== Arabidopsis thaliana LAC5, Laccase-5 [Q9SIY8] ==

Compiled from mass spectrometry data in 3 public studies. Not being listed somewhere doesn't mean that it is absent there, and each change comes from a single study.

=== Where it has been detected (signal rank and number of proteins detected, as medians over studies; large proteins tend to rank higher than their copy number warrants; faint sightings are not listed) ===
• seed: #3100 of 7800 (1 study)

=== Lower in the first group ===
• roots of 11-day-old Arabidopsis thaliana seedlings; 10 mM KNO3 vs 1 mM KNO3, in anac mutant: 2.1-fold (n=3)
• seeds of Arabidopsis thaliana accession Col-0; imbibed (48 h) vs freshly harvested seeds, polysomal fraction: quantified only in Col FH poly (n=3)